## PBANKA_1363000, small nuclear ribonucleoprotein E, putative in Plasmodium berghei

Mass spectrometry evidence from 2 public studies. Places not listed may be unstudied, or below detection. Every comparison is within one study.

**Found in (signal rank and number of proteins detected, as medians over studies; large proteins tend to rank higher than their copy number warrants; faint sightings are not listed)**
• schizonts	rank 1200 of 1800 (1 study)

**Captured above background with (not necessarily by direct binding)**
• mCherry-PP1c pull-down vs wild-type control pull-down — anti-RFP pull-downs from Plasmodium berghei ANKA gametocytes — 4.4-fold (n=5)
• mCherry-PP1c pull-down vs wild-type control pull-down — anti-RFP pull-downs from Plasmodium berghei ANKA schizonts — 5.1-fold (n=5)